== BORCS6 – BLOC-1-related complex subunit 6 in Homo sapiens (entries 1 to 168 of 336) ==

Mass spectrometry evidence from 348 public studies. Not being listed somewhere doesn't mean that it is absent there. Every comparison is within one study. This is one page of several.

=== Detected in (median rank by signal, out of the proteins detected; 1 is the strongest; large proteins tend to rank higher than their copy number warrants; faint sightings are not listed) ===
* bone marrow reticulocytes — #540 of 1700 (1 study)
* pancreas — #1100 of 6200 (3 studies, 880 to 3600)
* hematopoietic stem cells — #1000 of 3500 (1 study)
* induced hepatocytes — #1600 of 5900 (1 study)
* skin fibroblasts — #2200 of 7300 (2 studies, 930 to 3400)
* testis — #1200 of 2000 (1 study)
* hepatocyte-like cells — #1600 of 3300 (1 study)
* hepatic progenitor cells — #1700 of 3400 (1 study)
* iPSC-derived astrocytes — #2400 of 6800 (4 studies, 2200 to 4400)
* microglia — #2500 of 7200 (1 study)
* melanoma tumor — #1600 of 2700 (1 study)
* leukemic stem/progenitor cells — #2800 of 7800 (1 study)
* monocytes — #2000 of 3900 (1 study)
* spleen — #1800 of 3200 (1 study)
* neutrophils — #1900 of 3200 (3 studies, 1300 to 2200)
* blood neutrophils — #2100 of 4100 (5 studies, 1500 to 2700)
* skin tumor — #2700 of 6500 (1 study)
* JJN-3 cells — #3000 of 8400 (1 study)
* prostate cancer organoids — #2800 of 7100 (1 study)
* mobilized peripheral blood CD34+ cells — #3000 of 8300 (1 study)
* iPSC-derived midbrain dopaminergic neurons — #2800 of 6800 (2 studies, 1700 to 3800)
* imBMEP-A cells — #2000 of 3500 (1 study)
* MUTZ-3 cells — #2200 of 4200 (1 study)
* tonsil — #2400 of 5000 (1 study)
* NCI-H929 cells — #3100 of 8500 (1 study)
* pancreatic islets — #2500 of 5200 (2 studies, 2000 to 3000)
* peripheral blood leukocytes — #2200 of 4100 (1 study)
* cultured adipocytes — #2700 of 6000 (1 study)
* mature monocyte-derived dendritic cells — #2100 of 3800 (1 study)
* mature monocyte-derived dendritic cells (Homo sapiens with human herpesvirus 1) — #2200 of 3800 (1 study)
* CD34+ hematopoietic stem/progenitor cells — #3000 of 7000 (1 study)
* skull — #2000 of 3300 (1 study)
* exocrine pancreas — #2900 of 6700 (1 study)
* chronic lymphocytic leukemia cells — #2300 of 4000 (2 studies, 2000 to 2500)
* melanoma cells — #3100 of 7400 (1 study)
* monocyte-derived mature dendritic cells — #2200 of 3900 (1 study)
* glioblastoma primary cells — #2000 of 3200 (1 study)
* monocyte-derived mature dendritic cells (Homo sapiens with Human alphaherpesvirus 1) — #2300 of 3900 (1 study)
* mature monocyte-derived dendritic cells (Homo sapiens with human herpesvirus 2) — #2300 of 3800 (1 study)
* monocyte-derived mature dendritic cells (Homo sapiens with Human alphaherpesvirus 2) — #2300 of 3900 (1 study)
* peripheral blood mononuclear cells — #2900 of 6100 (4 studies, 2800 to 3200)
* GSC456 glioblastoma stem cells — #3100 of 7000 (1 study)
* hepatocyte spheroids — #2100 of 3100 (1 study)
* hippocampus — #2800 of 5300 (1 study)
* 22Rv1 cells — #2800 of 5200 (5 studies, 1600 to 4000)
* CA1 region of hippocampus — #2800 of 5300 (1 study)
* skin organoid epidermis — #3300 of 7100 (1 study)
* KBM-7 cells — #3400 of 7500 (1 study)
* MM.1S cells — #3300 of 6800 (5 studies, 2900 to 4200)
* SK-N-BE(2) cells — #3200 of 6600 (2 studies, 3100 to 3300)
* cancer cell lines — #3400 of 7300 (1 study)
* soleus muscle — #3100 of 5800 (1 study)
* OCI-AML3 cells — #2600 of 4300 (1 study)
* 293T cells — #3600 of 7600 (1 study)
* AML cells — #3200 of 6000 (3 studies, 2900 to 3700)
* memory T cells — #3100 of 5500 (1 study)
* blood outgrowth endothelial cells — #3800 of 8300 (1 study)
* pancreatic neuroendocrine neoplasm — #3400 of 7000 (1 study)
* pancreatic cancer cell lines — #2400 of 3500 (1 study)
* A-498 cells — #3500 of 7400 (1 study)
* cultured breast cell line — #3500 of 6900 (1 study)
* 293T cells (Homo sapiens with Severe acute respiratory syndrome coronavirus 2) — #3600 of 7600 (1 study)
* AML blasts — #3200 of 5800 (2 studies, 3100 to 3300)
* TEX cells — #3400 of 6800 (1 study)
* CD4+ T cells — #3700 of 7700 (2 studies, 3600 to 3700)
* peripheral blood AML blasts — #3100 of 5500 (1 study)
* iPSC-derived macrophages — #3100 of 5300 (3 studies, 1500 to 3700)
* blood platelets — #2700 of 4100 (1 study)
* naive T cells — #3100 of 5400 (1 study)
* AMO-1 cells — #3100 of 5300 (1 study)
* ovarian tumor — #3800 of 8100 (2 studies, 3000 to 4600)
* Huh7 cells (Homo sapiens with Severe acute respiratory syndrome coronavirus 2) — #3700 of 7600 (1 study)
* MV4-11 cells — #3900 of 8400 (2 studies, 2200 to 5500)
* differentiated neural progenitor cells — #3300 of 5900 (1 study)
* substantia nigra — #3100 of 5000 (2 studies, 2600 to 3500)
* aortic endothelial cells — #4000 of 8600 (1 study)
* HEK293T cells — #3600 of 7000 (17 studies, middle half 3100 to 4500)
* MOLT-4 cells — #3100 of 5000 (1 study)
* adrenal gland — #3600 of 6900 (2 studies, 2600 to 4700)
* OCI-AML2 cells — #2900 of 4400 (1 study)
* NB1 cells — #4000 of 8300 (2 studies, 3000 to 4900)
* lung tumor — #3300 of 5800 (2 studies, 2200 to 4500)
* cardiac endothelial cells — #4000 of 8400 (1 study)
* kidney endothelial cells — #4000 of 8500 (1 study)
* synovial fibroblasts — #3400 of 6000 (1 study)
* monocyte-derived macrophages — #3400 of 5800 (4 studies, 2200 to 3600)
* T cells — #3000 of 4800 (4 studies, 1300 to 3100)
* SK-N-BE(2) cells (Homo sapiens with Human alphaherpesvirus 3) — #3300 of 5600 (1 study)
* lymphoma cell lines — #4300 of 9100 (1 study)
* medulloblastoma tumor — #4100 of 8300 (1 study)
* lung endothelial cells — #4200 of 8500 (1 study)
* liver endothelial cells — #4200 of 8400 (1 study)
* N/TERT-1 keratinocytes — #3800 of 6900 (1 study)
* MD55A3 cells — #4000 of 7700 (1 study)
* OPM-2 cells — #4100 of 8100 (1 study)
* iPSC-derived microglia — #3100 of 4800 (2 studies, 1900 to 4400)
* SaOS-2 cells — #3800 of 7000 (1 study)
* brain — #3600 of 6300 (1 study)
* MIA PaCa-2 cells — #3800 of 6900 (2 studies, 2600 to 5000)
* RC-K8 cells — #4000 of 7800 (1 study)
* colon goblet cells — #3800 of 6800 (1 study)
* LX-2 cells — #4000 of 7300 (2 studies, 3700 to 4200)
* breast tumor — #3800 of 6700 (1 study)
* Huh7 cells — #4000 of 7500 (6 studies, 1200 to 5000)
* bone marrow mesenchymal stromal cells — #3500 of 5800 (1 study)
* neurons — #3500 of 5800 (1 study)
* CD8+ CAR-T cells — #3700 of 6400 (1 study)
* prostate cancer cells — #4600 of 9600 (1 study)
* NALM-6 cells — #4200 of 8100 (1 study)
* iPSC-derived retinal pigment epithelium — #4100 of 7600 (1 study)
* T2 cells — #3200 of 4700 (1 study)
* lung — #4400 of 8800 (3 studies, 3400 to 4800)
* induced neurons — #4400 of 8700 (2 studies, 3700 to 5200)
* peripheral blood leukemia cells — #3600 of 5600 (3 studies, 3400 to 3900)
* bronchial epithelial cells — #3500 of 5500 (1 study)
* MCF-7 cells — #4000 of 6900 (8 studies, middle half 3200 to 4900)
* hepatocytes — #3400 of 5200 (2 studies, 3400 to 3500)
* Jurkat cells — #4200 of 7500 (7 studies, 2500 to 5700)
* A375 cells — #4000 of 6800 (3 studies, 3300 to 5000)
* trophectoderm-like cells — #4500 of 8600 (1 study)
* brain endothelial cells — #4400 of 8500 (1 study)
* A549-hACE2 cells — #4000 of 6700 (1 study)
* HFFF-TERT fibroblasts — #4000 of 6900 (2 studies, 3000 to 5000)
* cortical organoids — #3600 of 5400 (2 studies, 3300 to 3900)
* SW1463 cells — #4500 of 8600 (1 study)
* kidney tubulointerstitium — #4100 of 6800 (1 study)
* bone marrow plasma cells — #3800 of 5900 (1 study)
* LS180 cells — #5100 of 11000 (1 study)
* HEK293 cells — #4200 of 7100 (19 studies, middle half 3700 to 4600)
* breast — #4200 of 7300 (1 study)
* PANC-1 cells — #4500 of 8200 (2 studies)
* mesenchymal stem cells — #4100 of 6900 (2 studies, 3300 to 5000)
* THP-1 macrophages — #3700 of 5600 (1 study)
* SUM159PT cells — #4000 of 6400 (1 study)
* A549-hACE2 cells (Homo sapiens with Severe acute respiratory syndrome coronavirus 2) — #4100 of 6700 (1 study)
* TT cells — #4500 of 8100 (1 study)
* bronchial epithelial cells (Homo sapiens with Severe acute respiratory syndrome-related coronavirus) — #3700 of 5400 (1 study)
* OCI-Ly1 cells — #4500 of 7900 (1 study)
* iPSC-derived cardiomyocytes — #5300 of 11000 (1 study)
* double-positive cells — #3800 of 5800 (1 study)
* bronchial epithelial cells (Homo sapiens with Severe acute respiratory syndrome coronavirus 2) — #3700 of 5400 (1 study)
* kidney tubular epithelial cells — #4800 of 9200 (1 study)
* HepG2 cells — #4300 of 7300 (5 studies, 2600 to 6400)
* HFFF-TERT fibroblasts (Homo sapiens with Vaccinia virus) — #4200 of 6900 (2 studies, 3200 to 5200)
* medulloblastoma — #4500 of 7700 (2 studies, 4000 to 4900)
* NCI-H2030 cells — #4000 of 6200 (1 study)
* colon organoids — #4400 of 7500 (1 study)
* valve interstitial cells — #4400 of 7600 (1 study)
* iPSC-derived neuronal cells — #4500 of 7600 (1 study)
* organotypic epidermis — #4200 of 6700 (1 study)
* SK-MEL-28 cells — #5300 of 11000 (1 study)
* granulosa cells — #3900 of 5700 (1 study)
* A549 cells — #4500 of 7500 (13 studies, middle half 4100 to 5000)
* cerebral organoids — #4300 of 6900 (2 studies, 3200 to 5400)
* induced pluripotent stem cells — #4600 of 7800 (4 studies, 2300 to 5400)
* EA.hy926 cells — #4600 of 7900 (2 studies, 4200 to 5000)
* HUVEC — #4900 of 8900 (2 studies, 4200 to 5600)
* MDA-MB-231 cells — #5000 of 9300 (4 studies, 3500 to 5900)
* OV231 cells — #4400 of 7200 (1 study)
* Ramos cells — #4300 of 6700 (2 studies, 4100 to 4500)
* fibroblasts (Homo sapiens with Murine respirovirus) — #4500 of 7300 (1 study)
* MCF7 and T47D cells — #4500 of 7400 (1 study)
* RKO cells — #4500 of 7300 (1 study)
* dermal fibroblasts — #4400 of 7100 (2 studies, 3800 to 5100)
* iPSC-derived neural cells — #4800 of 8300 (1 study)
* COR-L24 cells — #4900 of 8500 (1 study)
* LM2 cells — #4500 of 7400 (1 study)
* transplanted colon organoids — #4400 of 6700 (1 study)